HexCer with a 23:1 acyl chain

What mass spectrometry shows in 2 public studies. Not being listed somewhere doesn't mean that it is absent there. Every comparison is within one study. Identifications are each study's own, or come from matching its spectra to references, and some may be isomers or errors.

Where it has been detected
- epididymal adipose tissue (Mus musculus) | 1 study
- cerebral cortex (Mus musculus) | 1 study
- liver (Mus musculus) | 1 study
- skeletal muscle (Mus musculus) | 1 study

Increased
- cerebral cortex of male C57BL/6J mice | aged (112 weeks) vs young (8 weeks) | 3.7-fold (n=5)
- liver of male C57BL/6J mice | aged (112 weeks) vs young (8 weeks) | 1.6-fold (n=5)
- femoral muscle of male C57BL/6J mice | aged (112 weeks) vs young (8 weeks) | 5.7-fold (n=5)